Title: 8030474K03Rik RIKEN cDNA 8030474K03 gene, Mus musculus

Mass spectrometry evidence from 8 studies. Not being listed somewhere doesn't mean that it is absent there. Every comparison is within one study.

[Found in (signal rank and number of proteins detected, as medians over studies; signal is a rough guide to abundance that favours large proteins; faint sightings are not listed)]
- MH22a cells: no. 1200 of 6300 (1 study)
- synovial fluid: no. 1200 of 2000 (1 study)
- testis: no. 2500 of 8900 (2 studies, 2100 to 3000)
- spermatogonia: no. 1900 of 4600 (1 study)
- CGR8 cells: no. 2500 of 6000 (1 study)
- mini-oocytes: no. 4200 of 6000 (1 study)

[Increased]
- tirapazamine-resistant subline (kept in 5 µM tirapazamine) vs parental line [mouse MH22a hepatoma cells]: 1.4-fold (n=3)

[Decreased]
- postnatal day 5 vs day 2 [oocytes isolated from mouse ovaries]: 2.1-fold (n=6)